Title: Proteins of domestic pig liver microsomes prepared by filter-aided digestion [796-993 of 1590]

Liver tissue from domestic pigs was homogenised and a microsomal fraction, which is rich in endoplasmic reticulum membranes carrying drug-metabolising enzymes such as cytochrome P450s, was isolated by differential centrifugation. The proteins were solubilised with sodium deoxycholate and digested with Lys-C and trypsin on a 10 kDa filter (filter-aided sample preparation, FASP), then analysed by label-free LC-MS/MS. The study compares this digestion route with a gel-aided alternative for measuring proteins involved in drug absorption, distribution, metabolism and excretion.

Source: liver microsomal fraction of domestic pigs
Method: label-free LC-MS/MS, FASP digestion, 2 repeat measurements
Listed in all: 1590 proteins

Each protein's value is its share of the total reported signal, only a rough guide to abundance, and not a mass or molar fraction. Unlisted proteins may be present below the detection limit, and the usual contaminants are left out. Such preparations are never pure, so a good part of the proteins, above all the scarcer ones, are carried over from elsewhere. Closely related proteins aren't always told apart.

Gene,Protein id,Protein,Abundance (ppm),Found in
PPP2CB/PPP2CA,P11493,Serine/threonine-protein phosphatase 2A catalytic subunit beta isoform,100,2/2
ARHGDIA,E7EI20,Rho GDP dissociation inhibitor alpha,99,2/2
COPZ1,A0A287AWH8,Coatomer protein complex subunit zeta 1,99,2/2
HP1BP3,F1SU06,Heterochromatin protein 1 binding protein 3,99,2/2
GRPEL1,A0A287AD92,GrpE protein homolog,99,2/2
EIF3K,A0A287ART5,Eukaryotic translation initiation factor 3 subunit K,98,2/2
WDR1,K9IVR7,WD repeat domain 1,98,2/2
HSPG2,A0A286ZHV7,Heparan sulfate proteoglycan 2,98,2/2
FERMT2,F1SFE3,Fermitin family member 2,97,2/2
FDFT1,A0A286ZNE7,Squalene synthase,97,2/2
SRP54,F2Z5M9,Signal recognition particle 54 kDa protein,96,2/2
DDX39B,Q29024,Spliceosome RNA helicase DDX39B,96,2/2
MMAA,F1RS52,Methylmalonic aciduria (cobalamin deficiency) cblA type,96,2/2
H6PD,A0A287BKE8,Hexose-6-phosphate dehydrogenase/glucose 1-dehydrogenase,96,2/2
A0A287B626,A0A287B626,Uncharacterized protein,95,2/2
HYI,F1S325,Putative hydroxypyruvate isomerase,95,2/2
QPRT,I3LK75,Nicotinate-nucleotide pyrophosphorylase [carboxylating],95,2/2
NBEAL1,A0A286ZRL3,"Cytochrome P450, family 20, subfamily A, polypeptide 1",95,2/2
PTCD3,A0A287BKT3,"Pentatricopeptide repeat domain-containing protein 3, mitochondrial",94,2/2
MCFD2,K7GQY4,Uncharacterized protein,94,2/2
APEX1,A0A287BTC2,DNA-(apurinic or apyrimidinic site) lyase,94,2/2
SLC4A1,K7GR72,Anion exchange protein,93,2/2
RPS23,Q6SA96,Small ribosomal subunit protein uS12,93,2/2
PLS3,F1RWT2,Plastin 3,93,2/2
COPS4,A7Y521,COP9 signalosome complex subunit 4,93,2/2
LOC100515394,I3LJ68,UDP-glucuronosyltransferase,93,2/2
A1BG,A0A287AAD5,Alpha-1B-glycoprotein,92,2/2
CS,P00889,"Citrate synthase, mitochondrial",92,2/2
PSME2,Q863Z0,Proteasome activator complex subunit 2,92,2/2
HRG,F1SFI5,Histidine-rich glycoprotein precursor,92,2/2
EPN1,A0A286ZY48,Uncharacterized protein,92,2/2
RPS6,F2Z5Q6,Uncharacterized protein,91,1/2
PON1,I3L5K0,Serum paraoxonase/arylesterase 1 precursor,91,2/2
EIF2S2,F1S4Y8,Eukaryotic translation initiation factor 2 subunit beta,91,2/2
ACOT13,F1RUE0,Acyl-coenzyme A thioesterase 13,91,2/2
GPX1,Q8MJ14,Glutathione peroxidase 1,91,2/2
HSPE1,F1SMZ6,"10 kDa heat shock protein, mitochondrial",91,2/2
TPM3,A1XQV4,Tropomyosin alpha-3 chain,90,2/2
GMPPA,I3LUP1,Mannose-1-phosphate guanylyltransferase regulatory subunit alpha,90,2/2
RPL27A,A0A287AWS4,60S ribosomal protein L27a,90,2/2
HPX,P50828,Hemopexin,90,2/2
LACTB,F1S089,"Serine beta-lactamase-like protein LACTB, mitochondrial",90,2/2
PRDX1,F1S3U9,Uncharacterized protein,90,2/2
DHDH,Q9TV69,"Trans-1,2-dihydrobenzene-1,2-diol dehydrogenase",89,2/2
EIF3F,A0A287ARI1,Eukaryotic translation initiation factor 3 subunit F,89,2/2
H2AFY,A0A287ALI7,Core histone macro-H2A,88,2/2
GLDC,F1SMN8,Glycine cleavage system P protein,88,2/2
CMAS,A0A287BS35,Cytidine monophosphate N-acetylneuraminic acid synthetase,88,2/2
RAN,F1RFQ7,GTP-binding nuclear protein Ran,88,2/2
SEPT11,F1RYS5,Septin 11,87,2/2
ACSS3,A0A287AQR2,Acyl-CoA synthetase short chain family member 3,87,2/2
GMDS,A0A287BMI3,"GDP-mannose 4,6-dehydratase",86,2/2
HNRNPDL,A0A286ZYE7,Heterogeneous nuclear ribonucleoprotein D like,86,2/2
AUH,A0A286ZY86,AU RNA binding methylglutaconyl-CoA hydratase,85,2/2
LOC100157002,A0A287A4A5,Vesicle-trafficking protein SEC22b,85,2/2
SUB1,A0A287AUW4,Uncharacterized protein,85,2/2
LONP1,F1SBU7,"Lon protease homolog, mitochondrial",84,2/2
SRSF7,F1S4R5,Uncharacterized protein,83,2/2
CTSC,F1STR1,Cathepsin C,83,2/2
A0A287AW94,A0A287AW94,ADRM1 26S proteasome ubiquitin receptor,83,2/2
PRODH2,F1RLH1,Proline dehydrogenase,83,2/2
ATP6V1A,Q29048,V-type proton ATPase catalytic subunit A,83,2/2
MRPL12,A0A287ARV8,Mitochondrial ribosomal protein L12,83,2/2
TMBIM6,Q66RM2,Bax inhibitor 1,83,2/2
SUCLG1,O19069,"Succinate--CoA ligase [ADP/GDP-forming] subunit alpha, mitochondrial",83,2/2
CLYBL,F1RP25,Citrate lyase beta like,83,2/2
SPR,F1SLF0,Uncharacterized protein,82,2/2
GCN1,F1RJK5,"GCN1, eIF2 alpha kinase activator homolog",82,2/2
PCBP1,I3LEC2,Poly(rC) binding protein 1,82,2/2
ITIH1,Q29052,Inter-alpha-trypsin inhibitor heavy chain H1,82,2/2
ARHGDIB,A0A287B0I3,Rho GDP-dissociation inhibitor 2,82,2/2
A0A287BJQ3,A0A287BJQ3,Uncharacterized protein,82,2/2
SFXN1,A5A761,Sideroflexin-1,81,2/2
ARF6,Q007T5,ADP-ribosylation factor 6,81,2/2
CYP51A1,O46420,Lanosterol 14-alpha demethylase,81,2/2
AARS,F1S431,Alanine--tRNA ligase,81,2/2
TXNDC4,B6CVD6,Endoplasmic reticulum resident protein 44 precursor,81,1/2
STIP1,I3LNG8,Stress induced phosphoprotein 1,81,2/2
DNAJA2,K7GPK2,DnaJ heat shock protein family (Hsp40) member A2,81,2/2
NPG2/NPG5/NPG4/…,P15175,Cathelin,80,2/2
ATP5F1D,A0A286ZYL7,"ATP synthase subunit delta, mitochondrial",80,2/2
LOC100152150,F1RX88,Sulfotransferase,80,2/2
CYC1,A0A287AZF9,Cytochrome c1,80,2/2
RTRAF,F1SFF4,UPF0568 protein C14orf166 homolog,79,2/2
NUDT12,F1RN56,Nudix hydrolase 12,79,1/2
PCMT1,P80895,Protein-L-isoaspartate(D-aspartate) O-methyltransferase,79,2/2
NLN,Q02038,"Neurolysin, mitochondrial",78,2/2
YBX1,I3LFV4,Y-box binding protein 1,78,1/2
NUCB1,A0A287AHD5,Nucleobindin-1 precursor,78,2/2
PSMD5,I3L9N5,"Proteasome 26S subunit, non-ATPase 5",78,1/2
EPPK1,A0A287A6K2,Epiplakin 1,77,2/2
GMPPB,P0C5I2,Mannose-1-phosphate guanylyltransferase catalytic subunit beta,76,2/2
VCL,P26234,Vinculin,76,2/2
KARS,F1S458,Lysine--tRNA ligase,76,2/2
ASPDH,F1RH12,Putative L-aspartate dehydrogenase,76,2/2
HSD17B14,F1RL81,Hydroxysteroid 17-beta dehydrogenase 14,75,2/2
MYO1B,F1SN33,Myosin IB,75,2/2
ACSL3,A0A287APD5,Long-chain-fatty-acid--CoA ligase 3,75,2/2
NIT2,F1SKY2,Omega-amidase NIT2,74,2/2
NDUFS1,A0A287BLV7,NADH:ubiquinone oxidoreductase core subunit S1,74,2/2
PTGR2,F1S3H7,Uncharacterized protein,74,2/2
EIF2A,F1SJN5,Eukaryotic translation initiation factor 2A,74,2/2
BDH2,I3LHC8,3-hydroxybutyrate dehydrogenase 2,73,2/2
SKP1,A0A287ARU4,Uncharacterized protein,73,2/2
ATOX1,D0G0C7,Antioxidant protein 1 homolog (Yeast),73,2/2
UPF1,A0A286ZYJ8,"UPF1, RNA helicase and ATPase",73,2/2
ECPAS,F1SNC6,Ecm29 proteasome adaptor and scaffold,72,2/2
AMACR,F1SP14,Alpha-methylacyl-CoA racemase,72,2/2
LTA4H,F1SQR8,Leukotriene A(4) hydrolase,72,2/2
XPO5,F1RRJ4,Exportin 5,72,2/2
COQ9,I3LHS7,Coenzyme Q9,72,2/2
TTC38,F1SM81,Tetratricopeptide repeat domain 38,71,2/2
SEPT2,A0A287A8W9,Septin-2,71,2/2
MTAP,F1SNK3,S-methyl-5-thioadenosine phosphorylase,71,2/2
WASHC4,F1SG40,WASH complex subunit 4,71,2/2
GPD1L,I3LLU0,Glycerol-3-phosphate dehydrogenase,70,2/2
MATR3,A0A286ZW34,Uncharacterized protein,70,2/2
ENPP6,Q58D68,Glycerophosphocholine cholinephosphodiesterase ENPP6,70,2/2
HMGCL,I3LIL5,3-hydroxymethyl-3-methylglutaryl-CoA lyase,70,2/2
AP1G1,F1S3C7,AP-1 complex subunit gamma,69,2/2
ARPC2,F1SS01,Arp2/3 complex 34 kDa subunit,69,2/2
ATP6V0D1,F2Z5H6,V-type proton ATPase subunit,69,2/2
LOC100519082,F1RGC4,Interferon-induced transmembrane protein 1,69,2/2
HSD17B8,Q9XT00,(3R)-3-hydroxyacyl-CoA dehydrogenase,69,2/2
RAB11A,Q52NJ1,Ras-related protein Rab-11A,68,2/2
SPTB,F1SA60,Spectrin beta chain,68,1/2
CMPK1,Q29561,UMP-CMP kinase,68,2/2
HAGH,F1RG31,Hydroxyacylglutathione hydrolase,67,2/2
HPGD,D0G6X9,15-hydroxyprostaglandin dehydrogenase,67,2/2
H3-3A,Q71LE2,Histone H3.3,67,2/2
CSRP1,I3LL97,Cysteine and glycine rich protein 1,67,2/2
MGST1,P79382,Microsomal glutathione S-transferase 1,66,2/2
CYP7B1,F1RTA9,Cytochrome P450 family 7 subfamily B member 1,66,2/2
H1FX,F1SPG1,H1 histone family member X,66,2/2
CFH,A0A287AJV9,Uncharacterized protein,66,2/2
SEPT7,F1SIK9,Septin 7,66,2/2
THNSL1,A0A287A821,Threonine synthase like 1,66,2/2
RMDN1,A0A286ZK35,Regulator of microtubule dynamics 1,66,2/2
TMED5,F1S533,Transmembrane emp24 domain-containing protein 5 precursor,66,2/2
HMOX1,P32394,Heme oxygenase 1,65,2/2
LDHA,P00339,L-lactate dehydrogenase A chain,65,2/2
ANXA7,F1SU59,Annexin,65,2/2
NCKAP1,A0A287AJY4,NCK associated protein 1,65,2/2
DNM2,A0A287A7R6,Dynamin 2,65,2/2
CHID1,F1RZ01,Chitinase domain-containing protein 1 precursor,64,2/2
SNX5,F1SBI1,Sorting nexin,64,2/2
COX6B,F1RLH7,Cytochrome c oxidase subunit 6B1,64,2/2
ITGAV,F1RYJ4,Integrin alpha-V precursor,64,2/2
CISD2,F1S108,CDGSH iron sulfur domain 2,63,2/2
CCAR2,F1RMA3,Cell cycle and apoptosis regulator protein 2,63,2/2
USP5,F1SLU6,Ubiquitin carboxyl-terminal hydrolase,63,2/2
SF3A3,F1SV40,Splicing factor 3a subunit 3,63,2/2
KYAT3,F1S4D5,Kynurenine aminotransferase 3,62,2/2
SLC25A3,F1SQT3,"Phosphate carrier protein, mitochondrial",62,2/2
EIF3G,F1S3I3,Eukaryotic translation initiation factor 3 subunit G,62,2/2
XPNPEP1,F1S5N0,X-prolyl aminopeptidase 1,62,2/2
CMBL,A0A287A6V9,Carboxymethylenebutenolidase homolog,62,2/2
NDUFA9,A0A287AE88,Uncharacterized protein,62,2/2
CMPK2,F1S9L3,Cytidine/uridine monophosphate kinase 2,61,2/2
LRRC47,A0A287AYY7,Leucine rich repeat containing 47,61,2/2
GALM,Q9GKX6,Galactose mutarotase,61,2/2
M6PR,F1SLX0,"Mannose-6-phosphate receptor, cation dependent",61,2/2
SLC25A22,F1RYY8,Solute carrier family 25 member 22,60,2/2
PSMD8,A0A287B5Q7,"Proteasome 26S subunit, non-ATPase 8",60,2/2
TARS,F1SP18,Threonyl-tRNA synthetase,60,2/2
RPL23A,A0A286ZL51,Uncharacterized protein,60,2/2
SRI,A0A287AR67,Sorcin isoform 2,60,2/2
FKBP4,F1SK86,Peptidylprolyl isomerase,60,2/2
ITGA5,F1SR53,Integrin subunit alpha 5,60,2/2
MAT2A,A0A287ABT4,S-adenosylmethionine synthase,60,1/2
REEP5,F1RLG5,Receptor expression-enhancing protein,60,2/2
NDUFV1,F1RVN1,"NADH dehydrogenase [ubiquinone] flavoprotein 1, mitochondrial",59,2/2
PDZK1,I3LCA3,PDZ domain containing 1,59,2/2
ATP5ME,Q9MYT8,"ATP synthase F(0) complex subunit e, mitochondrial",59,2/2
SCARB1,Q8SQC1,Scavenger receptor class B member 1,59,2/2
HMGCS1,F1SMG8,3-hydroxy-3-methylglutaryl coenzyme A synthase,59,2/2
STEAP4,F1CNZ4,Metalloreductase STEAP4,59,2/2
ASNA1,A0A287AIE6,,59,2/2
F1SQ14,F1SQ14,Uncharacterized protein,59,2/2
ITIH2,O02668,Inter-alpha-trypsin inhibitor heavy chain H2,59,2/2
ECHDC1,F1S2X3,Ethylmalonyl-CoA decarboxylase 1,58,1/2
CAVIN2,I3LDR9,Caveolae associated protein 2,58,2/2
GALE,A0A287A8P8,UDP-galactose-4-epimerase,58,2/2
LOC100513982,F1SLH4,Uncharacterized protein,58,2/2
AP1M1,A0A287A8E1,AP-1 complex subunit mu-1,58,2/2
ENTPD5,A0A287AM22,Ectonucleoside triphosphate diphosphohydrolase 5,58,2/2
KCTD12,F1RHE6,Potassium channel tetramerization domain containing 12,58,2/2
CALM2,F2Z5G3,Calmodulin,57,2/2
CYB5B,F1S393,Cytochrome b5 type B,57,2/2
GART,I3LP37,Uncharacterized protein,57,2/2
VPS35,I3LBB2,Vacuolar protein sorting-associated protein 35,57,2/2
LANCL2,A0A287A9G0,LanC like 2,57,2/2
RAB5A,Q06AU6,Ras-related protein Rab-5A,57,2/2
VAMP3,A0A287BEC7,Vesicle associated membrane protein 3,57,1/2
AIMP1,A0A287AKA2,Aminoacyl tRNA synthase complex-interacting multifunctional protein 1,57,2/2
SEC31A,A0A287BSM0,"SEC31 homolog A, COPII coat complex component",57,2/2
GSPT1,I3LNK5,G1 to S phase transition 1,56,2/2
CRYAB,Q7M2W6,Alpha-crystallin B chain,56,2/2